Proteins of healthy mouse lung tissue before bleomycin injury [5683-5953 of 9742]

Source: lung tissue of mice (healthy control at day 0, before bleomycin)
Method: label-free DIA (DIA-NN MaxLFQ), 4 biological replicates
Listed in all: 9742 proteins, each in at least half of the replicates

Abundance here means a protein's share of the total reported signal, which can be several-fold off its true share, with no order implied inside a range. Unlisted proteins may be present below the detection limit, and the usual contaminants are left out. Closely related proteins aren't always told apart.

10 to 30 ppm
gene	accession	protein
1110059G10Rik	D3YWR8	RIKEN cDNA 1110059G10 gene
4930430F08Rik	A0A1W2P7E2	RIKEN cDNA 4930430F08 gene
8030462N17Rik	Q0VAW6	RIKEN cDNA 8030462N17 gene
Abcc4	E9Q236	ATP-binding cassette sub-family C member 4
Abhd10	Q6PE15	Palmitoyl-protein thioesterase ABHD10, mitochondrial
Acoxl	Q9DBS4	Acyl-coenzyme A oxidase-like protein
Acsl3	Q9CZW4	Fatty acid CoA ligase Acsl3
Adar	Q99MU3	Double-stranded RNA-specific adenosine deaminase
Ap3m2	Q8R2R9	AP-3 complex subunit mu-2
Ap4e1	Q80V94	AP-4 complex subunit epsilon-1
Arhgap22	Q8BL80	Rho GTPase-activating protein 22
Arhgap26	Q6ZQ82	Rho GTPase-activating protein 26
Arhgef3	Q91X46	Rho guanine nucleotide exchange factor 3
Arhgef38	Q80VK6	Rho guanine nucleotide exchange factor 38
Armcx3	Q8BHS6	Armadillo repeat-containing X-linked protein 3
Atg13	Q91YI1	Autophagy-related protein 13
Atg5	Q99J83	Autophagy protein 5
B4gat1	Q8BWP8	Beta-1,4-glucuronyltransferase 1
Bacc1	Q9DCT6	BPTF-associated chromatin complex component 1
Bbs7	Q8K2G4	BBSome complex member BBS7
Bcap29	Q61334	B-cell receptor-associated protein 29
Birc2	Q62210	Baculoviral IAP repeat-containing protein 2
Bop1	P97452	Ribosome biogenesis protein BOP1
Bptf	A2A654	Bromodomain PHD finger transcription factor
Brat1	Q8C3R1	Integrator complex assembly factor BRAT1
Brd7	O88665	Bromodomain-containing protein 7
Brd8	Q8R3B7	Bromodomain-containing protein 8
Bsdc1	Q80Y55	BSD domain-containing protein 1
Btd	Q8CIF4	Biotinidase
C1qtnf2	Q9D8U4	Complement C1q tumor necrosis factor-related protein 2
C1qtnf5	Q8K479	Complement C1q tumor necrosis factor-related protein 5
Cabin1	G3X8Q1	Calcineurin binding protein 1
Calhm2	Q8VEC4	Calcium homeostasis modulator protein 2
Camkk2	Q8C078	Calcium/calmodulin-dependent protein kinase kinase 2
Camlg	P49070	Guided entry of tail-anchored proteins factor CAMLG
Casp1	P29452	Caspase-1
Casp12	O08736	Caspase-12
Cblb	Q3TTA7	E3 ubiquitin-protein ligase CBL-B
Cbx6	Q9DBY5	Chromobox protein homolog 6
Ccdc162	Q0VG85	Coiled-coil domain-containing protein 162
Ccdc186	Q8C9S4	Coiled-coil domain-containing protein 186
Ccnk	O88874	Cyclin-K
Ccpg1	Q640L3	Cell cycle progression protein 1
Ccsap	Q8QZT2	Centriole, cilia and spindle-associated protein
Cd109	Q8R422	CD109 antigen
Chd1l	Q9CXF7	Chromodomain-helicase-DNA-binding protein 1-like
Clmn	Q8C5W0	Calmin
Cnksr1	A2A9K7	Connector enhancer of kinase suppressor of Ras 1
Cnot9	Q9JKY0	CCR4-NOT transcription complex subunit 9
Col4a3	Q9QZS0	Collagen alpha-3(IV) chain
Commd9	Q8K2Q0	COMM domain-containing protein 9
Cpeb4	Q7TN98	Cytoplasmic polyadenylation element-binding protein 4
Crebrf	Q8CDG5	CREB3 regulatory factor
Crtc3	Q91X84	CREB-regulated transcription coactivator 3
Ctc1	Q5SUQ9	CST complex subunit CTC1
Ctdnep1	Q3TP92	CTD nuclear envelope phosphatase 1
Ctdspl2	Q8BG15	CTD small phosphatase-like protein 2
Ctif	Q6PEE2	CBP80/20-dependent translation initiation factor
Cx3cl1	O35188	Fractalkine
Dach1	Q9QYB2	Dachshund homolog 1
Dap3	Q9ER88	Small ribosomal subunit protein mS29
Dcaf7	P61963	DDB1- and CUL4-associated factor 7
Dda1	Q9D9Z5	DET1- and DDB1-associated protein 1
Dennd6a	Q8BH65	Protein DENND6A
Dnajb5	O89114	DnaJ homolog subfamily B member 5
Dnttip2	Q8R2M2	Deoxynucleotidyltransferase terminal-interacting protein 2
Dse	Q8BLI4	Dermatan-sulfate epimerase
Dync2i2	Q5U4F6	Cytoplasmic dynein 2 intermediate chain 2
Dynlt1	P51807	Dynein light chain Tctex-type 1
Ecscr	Q3TZW0	Endothelial cell-specific chemotaxis regulator
Ehbp1l1	Q99MS7	EH domain-binding protein 1-like protein 1
Eif2d	Q61211	Eukaryotic translation initiation factor 2D
Elp4	Q9ER73	Elongator complex protein 4
Emc3	Q99KI3	ER membrane protein complex subunit 3
Ep300	B2RWS6	Histone acetyltransferase p300
Ep400	Q8CHI8	E1A-binding protein p400
Ercc4	Q9QZD4	DNA repair endonuclease XPF
Erlec1	Q8VEH8	Endoplasmic reticulum lectin 1
Evi5	P97366	Ecotropic viral integration site 5 protein
Exosc4	Q921I9	Exosome complex component RRP41
Exosc6	Q8BTW3	Exosome complex component MTR3
Fads3	Q9JJE7	Fatty acid desaturase 3
Fam168a	Q8BGZ2	Protein FAM168A
Fam219a	Q9D772	Protein FAM219A
Fap	P97321	Prolyl endopeptidase FAP
Fbh1	Q8K2I9	F-box DNA helicase 1
Fcgr2b	A0A0B4J1E6	Fc receptor, IgG, low affinity IIb
Flt4	P35917	Vascular endothelial growth factor receptor 3
Ftsj3	Q9DBE9	pre-rRNA 2'-O-ribose RNA methyltransferase FTSJ3
Fyb1	O35601	FYN-binding protein 1
Galnt7	Q80VA0	N-acetylgalactosaminyltransferase 7
Gba2	Q69ZF3	Non-lysosomal glucosylceramidase
Gdpd2	Q9ESM6	Glycerophosphoinositol inositolphosphodiesterase GDPD2
Gdpd4	Q3TT99	Glycerophosphodiester phosphodiesterase domain-containing protein 4
Gfm2	Q8R2Q4	Ribosome-releasing factor 2, mitochondrial
Gm12250	Q0GUM3	Interferon-gamma-inducible GTPase 10
Gm12695	A2AGB2	Uncharacterized protein C1orf87 homolog
Gnb2	P62880	Guanine nucleotide-binding protein G(I)/G(S)/G(T) subunit beta-2
Golga1	Q9CW79	Golgin subfamily A member 1
Golph3l	Q8R088	Golgi phosphoprotein 3-like
Gprin3	Q8BWS5	G protein-regulated inducer of neurite outgrowth 3
Grb7	Q03160	Growth factor receptor-bound protein 7
Gstt1	Q64471	Glutathione S-transferase theta-1
Gtpbp2	Q3UJK4	GTP-binding protein 2
H1f10	Q80ZM5	H1 histone family, member X
H3-5/H3-3a	P02301	Histone H3.3C
Habp2	Q8K0D2	Factor VII-activating protease
Hddc2	Q3SXD3	5'-deoxynucleotidase HDDC2
Hif1an	Q8BLR9	Hypoxia-inducible factor 1-alpha inhibitor
Hpf1	Q8CFE2	Histone PARylation factor 1
Hps3	Q91VB4	BLOC-2 complex member HPS3
Ifi203	O35368	Interferon-activable protein 203
Ifi205a	Q8CGE8	Interferon-activable protein 205-A
Ift57	Q8BXG3	Intraflagellar transport protein 57 homolog
Ift80	Q8K057	Intraflagellar transport protein 80 homolog
Igfbp2	P47877	Insulin-like growth factor-binding protein 2
Il18r1	Q61098	Interleukin-18 receptor 1
Il36g	Q8R460	Interleukin-36 gamma
Inpp5f	Q8CDA1	Phosphatidylinositide phosphatase SAC2
Ints5	Q8CHT3	Integrator complex subunit 5
Itga4	Q00651	Integrin alpha-4
Jam2	Q9JI59	Junctional adhesion molecule B
Khdc4	Q3TCX3	KH homology domain-containing protein 4
Klhl22	Q99JN2	Kelch-like protein 22
Klhl9	Q6ZPT1	Kelch-like protein 9
Kmt2b	O08550	Histone-lysine N-methyltransferase 2B
Krit1	Q6S5J6	Krev interaction trapped protein 1
Ldlr	P35951	Low-density lipoprotein receptor
Lipg	Q9WVG5	Endothelial lipase
Lonp2	Q9DBN5	Lon protease homolog 2, peroxisomal
Lsg1	Q3UM18	Large subunit GTPase 1 homolog
Map4k3	Q99JP0	Mitogen-activated protein kinase kinase kinase kinase 3
Mapkap1	Q8BKH7	Target of rapamycin complex 2 subunit MAPKAP1
Mars2	Q499X9	Methionine--tRNA ligase, mitochondrial
Masp1	P98064	Mannan-binding lectin serine protease 1
Mdc1	Q5PSV9	Mediator of DNA damage checkpoint protein 1
Med24	Q99K74	Mediator of RNA polymerase II transcription subunit 24
Micall1	Q8BGT6	MICAL-like protein 1
Miga2	Q8BK03	Mitoguardin 2
Mmp14	P53690	Matrix metalloproteinase-14
Mmp19	Q9JHI0	Matrix metalloproteinase-19
Mmp3	P28862	Stromelysin-1
Mmtag2	Q99LX5	Multiple myeloma tumor-associated protein 2 homolog
Mob3a	Q8BSU7	MOB kinase activator 3A
Mocos	Q14CH1	Molybdenum cofactor sulfurase
Morf4l1	P60762	Mortality factor 4-like protein 1
Mrpl13	Q9D1P0	Large ribosomal subunit protein uL13m
Mrpl2	Q9D773	Large ribosomal subunit protein uL2m
Mrpl40	Q9Z2Q5	Large ribosomal subunit protein mL40
Mrps35	Q8BJZ4	Small ribosomal subunit protein mS35
Mrps9	Q9D7N3	Small ribosomal subunit protein uS9m
Mtpap	Q9D0D3	Poly(A) RNA polymerase, mitochondrial
Mustn1	Q99JI1	Musculoskeletal embryonic nuclear protein 1
Mvd	Q99JF5	Diphosphomevalonate decarboxylase
Nab2	Q61127	NGFI-A-binding protein 2
Ncoa1	P70365	Nuclear receptor coactivator 1
Ncoa3	O09000	Nuclear receptor coactivator 3
Ndrg3	Q9QYF9	Protein NDRG3
Ndufb7	Q9CR61	NADH dehydrogenase [ubiquinone] 1 beta subcomplex subunit 7
Nedd1	P33215	Protein NEDD1
Nf2	P46662	Merlin
Nfkbia	Q9Z1E3	NF-kappa-B inhibitor alpha
Nfyb	P63139	Nuclear transcription factor Y subunit beta
Nhsl2	B1AXH1	NHS-like protein 2
Nrcam	Q810U4	Neuronal cell adhesion molecule
Nsd3	Q6P2L6	Histone-lysine N-methyltransferase NSD3
Nsun6	Q7TS68	tRNA (cytosine(72)-C(5))-methyltransferase NSUN6
Nubpl	Q9CWD8	Iron-sulfur cluster transfer protein NUBPL
Nudt2	P56380	Bis(5'-nucleosyl)-tetraphosphatase [asymmetrical]
Obp1a	Q9D3H2	Odorant-binding protein 1a
Odad1	Q3UX62	Outer dynein arm-docking complex subunit 1
Ostc	Q78XF5	Oligosaccharyltransferase complex subunit OSTC
Paat	Q9D2Q3	ATPase PAAT
Pam16	Q9CQV1	Mitochondrial import inner membrane translocase subunit TIM16
Pars2	Q8CFI5	Probable proline--tRNA ligase, mitochondrial
Pbld2	Q9CXN7	Phenazine biosynthesis-like domain-containing protein 2
Pcbp3	P57722	Poly(rC)-binding protein 3
Pcf11	G3X9Z4	Pre-mRNA cleavage complex 2 protein Pcf11
Pcmtd2	Q8BHD8	Protein-L-isoaspartate O-methyltransferase domain-containing protein 2
Phka1	P18826	Phosphorylase b kinase regulatory subunit alpha, skeletal muscle isoform
Pick1	Q62083	PRKCA-binding protein
Pigh	Q5M9N4	Phosphatidylinositol N-acetylglucosaminyltransferase subunit H
Pigu	Q8K358	GPI-anchor transamidase component PIGU
Plcl2	Q8K394	Inactive phospholipase C-like protein 2
Plekho1	Q9JIY0	Pleckstrin homology domain-containing family O member 1
Pomgnt2	Q8BW41	Protein O-linked-mannose beta-1,4-N-acetylglucosaminyltransferase 2
Ppan	Q91YU8	Suppressor of SWI4 1 homolog
Ppil3	Q9D6L8	Peptidyl-prolyl cis-trans isomerase-like 3
Ppp1r11	Q8K1L5	E3 ubiquitin-protein ligase PPP1R11
Ppp1r3f	Q9JIG4	Protein phosphatase 1 regulatory subunit 3F
Ppp2r5b	Q6PD28	Serine/threonine-protein phosphatase 2A 56 kDa regulatory subunit beta isoform
Ppp6r2	Q8R3Q2	Serine/threonine-protein phosphatase 6 regulatory subunit 2
Praf2	Q9JIG8	PRA1 family protein 2
Proc	P33587	Vitamin K-dependent protein C
Prorsd1	Q9D820	Prolyl-tRNA synthetase associated domain-containing protein 1
Psd3	Q2PFD7	PH and SEC7 domain-containing protein 3
Pstpip1	P97814	Proline-serine-threonine phosphatase-interacting protein 1
Ptprd	Q64487	Receptor-type tyrosine-protein phosphatase delta
Pvalb	P32848	Parvalbumin alpha
Rab23	P35288	Ras-related protein Rab-23
Rbm33	Q9CXK9	RNA-binding protein 33
Rbm4b	Q8VE92	RNA-binding protein 4B
Rdh13	Q8CEE7	Retinol dehydrogenase 13
Reep5	Q60870	Receptor expression-enhancing protein 5
Retreg3	Q9CQV4	Reticulophagy regulator 3
Rfx5	Q9JL61	DNA-binding protein Rfx5
Ripk3	Q9QZL0	Receptor-interacting serine/threonine-protein kinase 3
Rnf14	Q9JI90	E3 ubiquitin-protein ligase RNF14
Rnf2	Q9CQJ4	E3 ubiquitin-protein ligase RING2
Rrp12	Q6P5B0	RRP12-like protein
Rsbn1	Q80T69	Lysine-specific demethylase 9
Sav1	Q8VEB2	Protein salvador homolog 1
Scn3b	Q8BHK2	Sodium channel regulatory subunit beta-3
Sema3g	Q4LFA9	Semaphorin-3G
Serf2	P84102	Small EDRK-rich factor 2
Serinc5	Q8BHJ6	Serine incorporator 5
Setd2	E9Q5F9	Histone-lysine N-methyltransferase SETD2
Sfxn5	Q925N0	Sideroflexin-5
Sgf29	Q9DA08	SAGA-associated factor 29
Sgms1	Q8VCQ6	Phosphatidylcholine:ceramide cholinephosphotransferase 1
Sgpp1	Q9JI99	Sphingosine-1-phosphate phosphatase 1
Shroom4	Q1W617	Protein Shroom4
Siae	P70665	Sialate O-acetylesterase
Siglec1	Q62230	Sialoadhesin
Sik3	Q6P4S6	Serine/threonine-protein kinase SIK3
Slc20a2	Q80UP8	Sodium-dependent phosphate transporter 2
Slc23a2	Q9EPR4	Solute carrier family 23 member 2
Slc30a5	Q8R4H9	Proton-coupled zinc antiporter SLC30A5
Slc35a2	Q9R0M8	UDP-galactose translocator
Smarcc1	P97496	SWI/SNF complex subunit SMARCC1
Smc4	Q8CG47	Structural maintenance of chromosomes protein 4
Spg11	Q3UHA3	Spatacsin
Spice1	Q8C804	Spindle and centriole-associated protein 1
Spon2	Q8BMS2	Spondin-2
Stk26	Q99JT2	Serine/threonine-protein kinase 26
Stk38l	Q7TSE6	Serine/threonine-protein kinase 38-like
Sugp1	Q8CH02	SURP and G-patch domain-containing protein 1
Syp	Q62277	Synaptophysin
Tab1	Q8CF89	TGF-beta-activated kinase 1 and MAP3K7-binding protein 1
Tbc1d24	Q3UUG6	TBC1 domain family member 24
Tcf25	Q8R3L2	Ribosome quality control complex subunit TCF25
Terf2ip	Q91VL8	Telomeric repeat-binding factor 2-interacting protein 1
Tfeb	Q9R210	Transcription factor EB
Tigar	Q8BZA9	Fructose-2,6-bisphosphatase TIGAR
Tlr2	Q9QUN7	Toll-like receptor 2
Tlr3	Q99MB1	Toll-like receptor 3
Tmbim6	Q9D2C7	Bax inhibitor 1
Tmcc1	Q69ZZ6	Transmembrane and coiled-coil domains protein 1
Tmem185b	Q8R3R5	Transmembrane protein 185B
Tmf1	B9EKI3	TATA element modulatory factor
Tmsb15b1	A2AF33	Thymosin beta
Tnik	P83510	Traf2 and NCK-interacting protein kinase
Trabd	Q99JY4	TraB domain-containing protein
Trafd1	Q3UDK1	TRAF-type zinc finger domain-containing protein 1
Tsen2	Q6P7W5	tRNA-splicing endonuclease subunit Sen2
Tspan6	O70401	Tetraspanin-6
Tubb3	Q9ERD7	Tubulin beta-3 chain
Utp18	Q5SSI6	U3 small nucleolar RNA-associated protein 18 homolog
Utp4	Q8R2N2	U3 small nucleolar RNA-associated protein 4 homolog
Vav2	Q60992	Guanine nucleotide exchange factor VAV2
Vrk3	Q8K3G5	Serine/threonine-protein kinase VRK3
Vsig10	D3YX43	V-set and immunoglobulin domain-containing protein 10
Vti1b	O88384	Vesicle transport through interaction with t-SNAREs homolog 1B
Washc1	Q8VDD8	WASH complex subunit 1
Wdr36	Q3TA68	WD repeat domain 36
Wtap	Q9ER69	Pre-mRNA-splicing regulator WTAP
Zc3h13	E9Q784	Zinc finger CCCH domain-containing protein 13
Zeb2	Q9R0G7	Zinc finger E-box-binding homeobox 2
Zftraf1	P0DW87	Zinc finger TRAF-type-containing protein 1
Znf609	Q8BZ47	Zinc finger protein 609
Znf740	Q6NZQ6	Zinc finger protein 740